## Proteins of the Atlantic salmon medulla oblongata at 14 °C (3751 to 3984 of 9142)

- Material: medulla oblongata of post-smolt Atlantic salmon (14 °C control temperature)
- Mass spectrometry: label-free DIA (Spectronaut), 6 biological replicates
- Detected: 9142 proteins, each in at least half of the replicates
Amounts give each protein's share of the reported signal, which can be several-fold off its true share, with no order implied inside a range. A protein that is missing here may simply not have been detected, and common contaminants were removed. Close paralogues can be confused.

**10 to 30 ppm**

| symbol | protein name |
| --- | --- |
| abcb7 | ATP-binding cassette sub-family B member 7, mitochondrial |
| ahcyl2 | Adenosylhomocysteinase |
| AL1A2 | Retinal dehydrogenase 2 |
| aplp2 | Amyloid-like protein 2 isoform X1 |
| ARL2 | ADP-ribosylation factor-like protein 2 |
| ATG3 | Ubiquitin-like-conjugating enzyme ATG3 |
| ATG5 | Autophagy protein 5 |
| bco2b | Beta-carotene oxygenase 2b |
| BCS1 | Mitochondrial chaperone BCS1 |
| brsk1 | Serine/threonine-protein kinase BRSK1 |
| calub | Calumenin-B |
| cask | Peripheral plasma membrane protein CASK isoform X1 |
| cisd2b | CDGSH iron-sulfur domain-containing protein 2B |
| cnbp | Zinc finger protein 9 isoform X2 |
| COMD4 | COMM domain-containing protein 4 |
| cul2 | Cullin-2 isoform X1 |
| DCXR | L-xylulose reductase |
| DDAH2 | dimethylargininase |
| DHR11 | Dehydrogenase/reductase SDR family member 11 |
| dhrs7b | Dehydrogenase/reductase SDR family member 7B isoform X2 |
| dnah2 | dynein heavy chain 2, axonemal |
| dnm2 | Dynamin-2 |
| EIF1B | Eukaryotic translation initiation factor 1 |
| eif3h | Eukaryotic translation initiation factor 3 subunit H |
| exoc1 | Exocyst complex component 1 isoform X1 |
| FACE1 | CAAX prenyl protease |
| fam65a | Protein FAM65A isoform X2 |
| fam98b | Protein FAM98B |
| fry | Protein furry homolog isoform X1 |
| galm | Aldose 1-epimerase |
| gbg12 | Guanine nucleotide-binding protein subunit gamma |
| gpaa1 | Glycosylphosphatidylinositol anchor attachment 1 protein |
| GSTA3 | glutathione transferase |
| hectd3 | E3 ubiquitin-protein ligase HECTD3 isoform X1 |
| hexb | Beta-hexosaminidase |
| iba57 | Transferase CAF17, mitochondrial |
| IF1AX | Eukaryotic translation initiation factor 4C |
| impa2 | Inositol-1-monophosphatase |
| kcnab2 | Voltage-gated potassium channel subunit beta-1 |
| kiaa1468 | LisH domain and HEAT repeat-containing protein KIAA1468 homolog isoform X1 |
| ktn1 | Kinectin isoform X1 |
| KU70 | ATP-dependent DNA helicase 2 subunit 1 |
| LOC100194655 | ADP/ATP translocase |
| LOC100196748 | Quinone oxidoreductase-like protein 1 isoform X1 |
| LOC100380636 | 5'-3' exoribonuclease |
| LOC100380720 | F-actin-capping protein subunit alpha |
| LOC100380760 | Band 4.1-like protein 2 isoform X1 |
| LOC100380866 | Histone-lysine N-trimethyltransferase SMYD5 |
| LOC106560257 | Protein furry homolog-like isoform X1 |
| LOC106560707 | carnitine O-palmitoyltransferase |
| LOC106560836 | Leucine-rich repeat-containing protein 16B-like |
| LOC106561048 | MOB kinase activator 2-like isoform X1 |
| LOC106561056 | Ras-related protein Rab-19-like |
| LOC106561556 | Testin |
| LOC106562677 | Hepatoma-derived growth factor-related protein 3-like |
| LOC106562715 | Lamin-L(III)-like isoform X2 |
| LOC106563756 | Putative monooxygenase p33MONOX |
| LOC106563878 | Tripartite motif-containing protein 3-like |
| LOC106563898 | Exocyst complex component 6-like |
| LOC106563905 | Cell adhesion molecule 2-like |
| LOC106564250 | Coiled-coil and C2 domain-containing protein 1A-like |
| LOC106564476 | Leucine-rich repeat protein SHOC-2-like |
| LOC106564805 | Oxysterol-binding protein |
| LOC106565168 | Protein bassoon-like isoform X1 |
| LOC106565263 | Casein kinase II subunit alpha isoform X1 |
| LOC106565300 | ERC protein 2-like |
| LOC106565341 | SLIT-ROBO Rho GTPase-activating protein 3-like isoform X1 |
| LOC106565993 | Nascent polypeptide-associated complex subunit alpha, muscle-specific form-like isoform X1 |
| LOC106566081 | Uncharacterized protein LOC106566081 |
| LOC106566108 | RNA helicase |
| LOC106566113 | Copine-5 |
| LOC106566295 | Breakpoint cluster region protein-like isoform X1 |
| LOC106566299 | ER membrane protein complex subunit 1 |
| LOC106566303 | Calcium-transporting ATPase |
| LOC106566415 | Copine-5-like |
| LOC106566997 | ATP-dependent 6-phosphofructokinase |
| LOC106567261 | F-box only protein 6-like isoform X1 |
| LOC106567418 | Teneurin-2-like isoform X1 |
| LOC106567515 | PDZ and LIM domain protein 4-like |
| LOC106567877 | Phospholipase |
| LOC106567975 | Active breakpoint cluster region-related protein-like isoform X1 |
| LOC106568201 | Coronin |
| LOC106568343 | Calcium/calmodulin-dependent protein kinase type IV-like |
| LOC106568741 | UAP56-interacting factor |
| LOC106569196 | Hypoxanthine-guanine phosphoribosyltransferase-like isoform X2 |
| LOC106569535 | Dual specificity mitogen-activated protein kinase kinase 2-like |
| LOC106569631 | Kinesin-like protein |
| LOC106570098 | Sorting nexin-27-like isoform X1 |
| LOC106570129 | RNA helicase |
| LOC106570867 | Stromal cell-derived factor 2-like |
| LOC106571444 | CAD protein |
| LOC106571599 | Protein FAM49A isoform X1 |
| LOC106571612 | Glutaredoxin-related protein 5, mitochondrial-like |
| LOC106571678 | Neurexin-3b isoform X1 |
| LOC106572023 | von Willebrand factor A domain-containing protein 1-like |
| LOC106572210 | Rab3 GTPase-activating protein non-catalytic subunit-like isoform X1 |
| LOC106572628 | Serine/threonine-protein phosphatase |
| LOC106572896 | AMP deaminase |
| LOC106573504 | Talin-2 isoform X1 |
| LOC106573875 | Dipeptidyl peptidase 9-like isoform X1 |
| LOC106574726 | CD48 antigen-like |
| LOC106575709 | Bifunctional purine biosynthesis protein ATIC |
| LOC106575983 | ATP-binding cassette sub-family D member 2-like |
| LOC106575986 | Kinesin-like protein KIF21A isoform X1 |
| LOC106576265 | DNA helicase |
| LOC106576812 | Transmembrane 9 superfamily member |
| LOC106578147 | Dysferlin-like |
| LOC106578422 | Catenin delta-2-like isoform X1 |
| LOC106578546 | Ras-related protein Rab-18 |
| LOC106578659 | DnaJ homolog subfamily C member 13-like isoform X1 |
| LOC106579296 | Rho GTPase-activating protein 44-like isoform X1 |
| LOC106579447 | N-alpha-acetyltransferase 50 isoform X1 |
| LOC106579935 | Aspartate beta-hydroxylase domain-containing protein 2-like |
| LOC106580040 | Lysosome membrane protein 2-like isoform X1 |
| LOC106580331 | AP complex subunit beta |
| LOC106580349 | Inositol polyphosphate 5-phosphatase K-like isoform X1 |
| LOC106580353 | MOB kinase activator 1A |
| LOC106580372 | Rabphilin-3A-like |
| LOC106580666 | Endothelin-converting enzyme 2-like isoform X1 |
| LOC106581252 | CUE domain-containing protein 1-like isoform X1 |
| LOC106581268 | 28S ribosomal protein S23, mitochondrial-like |
| LOC106582661 | Poly(RC)-binding protein 2-like isoform X1 |
| LOC106582837 | Dolichyl-diphosphooligosaccharide--protein glycosyltransferase subunit 2 |
| LOC106583189 | ER membrane protein complex subunit 3 |
| LOC106583321 | RNA-binding protein Musashi homolog 1-like isoform X1 |
| LOC106583331 | Engulfment and cell motility protein 2 isoform X1 |
| LOC106583361 | ERC protein 2-like |
| LOC106583531 | Calcium/calmodulin-dependent protein kinase type 1-like isoform X1 |
| LOC106583680 | Solute carrier family 12 member 5-like |
| LOC106583876 | Serine/threonine-protein kinase BRSK2-like isoform X1 |
| LOC106583929 | C-Jun-amino-terminal kinase-interacting protein 3-like isoform X1 |
| LOC106584134 | Leucine-rich repeat-containing protein 16B-like isoform X1 |
| LOC106584195 | Trafficking protein particle complex subunit 8-like isoform X1 |
| LOC106584324 | Epidermal growth factor receptor substrate 15-like isoform X1 |
| LOC106584349 | Glypican-1-like |
| LOC106585040 | Synaptic vesicle glycoprotein 2C-like |
| LOC106585918 | Amino acid transporter |
| LOC106586202 | non-specific serine/threonine protein kinase |
| LOC106586704 | Protein jagunal homolog 1-A-like isoform X1 |
| LOC106586919 | Myc box-dependent-interacting protein 1-like |
| LOC106587191 | Ubiquitin carboxyl-terminal hydrolase 47 |
| LOC106587417 | protein kinase C |
| LOC106587968 | Cadherin-related family member 5-like |
| LOC106588334 | Acidic leucine-rich nuclear phosphoprotein 32 family member |
| LOC106588378 | Major histocompatibility complex class I-related gene protein-like isoform X1 |
| LOC106589016 | MAP7 domain-containing protein 1-like isoform X1 |
| LOC106589086 | Cytosolic 5'-nucleotidase 1A-like |
| LOC106589265 | Gamma-tubulin complex component |
| LOC106589408 | DNA-directed RNA polymerase II subunit 1-like isoform X1 |
| LOC106589467 | Tripartite motif-containing protein 65-like |
| LOC106589925 | poly(ADP-ribose) glycohydrolase |
| LOC106590204 | Ras-related protein Ral-A isoform X1 |
| LOC106590382 | LIM zinc-binding domain-containing Nebulette-like |
| LOC106591638 | Mitochondrial import receptor subunit TOM70-like |
| LOC106591829 | Gamma-aminobutyric acid receptor subunit beta-2-like isoform X1 |
| LOC106592102 | WD repeat domain phosphoinositide-interacting protein 2 |
| LOC106592975 | Histone-arginine methyltransferase CARM1 |
| LOC106593600 | Poly(A)-specific ribonuclease PARN |
| LOC106594733 | Protein kinase C gamma type-like |
| LOC106595760 | Lethal(2) giant larvae protein homolog 1-like |
| LOC106596168 | Ras-related protein Rab-11A-like |
| LOC106596897 | collagen alpha-1(XI) chain-like |
| LOC106597238 | Huntingtin-like |
| LOC106597322 | Probable ubiquitin carboxyl-terminal hydrolase FAF-X |
| LOC106599449 | ubiquitinyl hydrolase 1 |
| LOC106599451 | Brefeldin A-inhibited guanine nucleotide-exchange protein 1-like isoform X1 |
| LOC106600432 | Rho-associated protein kinase |
| LOC106601278 | Noelin-2-like isoform X1 |
| LOC106602192 | Calcium uptake protein 3, mitochondrial-like isoform X1 |
| LOC106603207 | Neuroligin-2-like isoform X1 |
| LOC106603442 | Uncharacterized protein isoform X1 |
| LOC106603662 | Opioid-binding protein/cell adhesion molecule-like isoform X1 |
| LOC106603690 | Serine/arginine-rich splicing factor 7-like isoform X2 |
| LOC106603897 | Ribonucloprotein |
| LOC106604026 | Neurobeachin-like |
| LOC106604193 | Ras GTPase-activating protein-binding protein 1-like |
| LOC106604436 | Lysosome-associated membrane glycoprotein 2-like isoform X1 |
| LOC106604534 | Phosphatidylinositide phosphatase SAC2-like isoform X1 |
| LOC106604696 | Saxitoxin and tetrodotoxin-binding protein 2-like |
| LOC106604773 | 39S ribosomal protein L18, mitochondrial-like isoform X2 |
| LOC106605394 | Guanine nucleotide-binding protein-like 1 |
| LOC106605518 | Phosphatidylinositide phosphatase SAC1-A-like |
| LOC106605689 | Apolipoprotein Eb-like |
| LOC106606461 | cAMP-dependent protein kinase type I-beta regulatory subunit-like |
| LOC106606828 | Lipid phosphate phosphohydrolase 3-like |
| LOC106607221 | Glucosidase 2 subunit beta |
| LOC106607699 | 5'-nucleotidase |
| LOC106608002 | Utrophin-like isoform X1 |
| LOC106608596 | Ubiquitin thioesterase |
| LOC106608805 | Uncharacterized protein si:ch1073-126c3.2 |
| LOC106610626 | Echinoderm microtubule-associated protein-like 1 isoform X1 |
| LOC106610951 | Neuroblast differentiation-associated protein AHNAK-like isoform X1 |
| LOC106611166 | Sodium/potassium/calcium exchanger 4-like isoform X1 |
| LOC106611206 | Sec1 family domain-containing protein 1-like |
| LOC106611642 | ATP-binding cassette sub-family A member 1-like |
| LOC106611847 | Protocadherin alpha-8-like |
| LOC106612856 | NAD(+) hydrolase SARM1 |
| LOC106613767 | BTB/POZ domain-containing protein 2-like isoform X1 |
| LOC106613933 | Phospholipid-transporting ATPase |
| LPP1 | Lipid phosphate phosphohydrolase 1 |
| lsm12 | Lsm12 homolog |
| MEP50 | Methylosome protein 50 |
| mlc1 | Membrane protein MLC1 |
| mrps17 | 28S ribosomal protein S17, mitochondrial isoform X1 |
| NH2L1 | Ribonucloprotein |
| NMNA1 | Nicotinamide-nucleotide adenylyltransferase |
| NPS3A | NipSnap homolog 3A |
| PDLI1 | PDZ and LIM domain protein 1 |
| PPA6 | Lysophosphatidic acid phosphatase type 6 |
| PPM1G | Phosphatase 1G |
| ptprz1 | protein-tyrosine-phosphatase |
| ptrf | Polymerase I and transcript release factor |
| PUR1 | Amidophosphoribosyltransferase |
| PYRD | Dihydroorotate dehydrogenase (quinone), mitochondrial |
| rab5a1 | Member RAS oncogene family |
| RB33B | Ras-related protein Rab-33B |
| RL13A | 60S ribosomal protein L13a |
| RT36 | 28S ribosomal protein S36, mitochondrial-like isoform X2 |
| rwdd4 | RWD domain-containing protein 4 isoform X1 |
| S10A1 | Protein S100 |
| SAST | oleoyl-[acyl-carrier-protein] hydrolase |
| scyl3 | Protein-associating with the carboxyl-terminal domain of ezrin |
| sec13 | Protein SEC13 homolog isoform X1 |
| sfrs6 | Splicing factor, arginine/serine-rich 6 isoform X1 |
| strn4 | Striatin-4 |
| stx16 | Syntaxin-16 isoform X1 |
| syn3 | Synapsin-3 |
| TIM13 | Mitochondrial import inner membrane translocase subunit |
| tor2a | Torsin |
| TTC15 | Tetratricopeptide repeat protein 15 |
| ubxn6 | UBX domain-containing protein 6 isoform X1 |
| UFSP2 | Ufm1-specific protease 2 |
| vps11 | Vacuolar protein sorting-associated protein 11 homolog |
| vps51 | Vacuolar protein sorting-associated protein 51 homolog |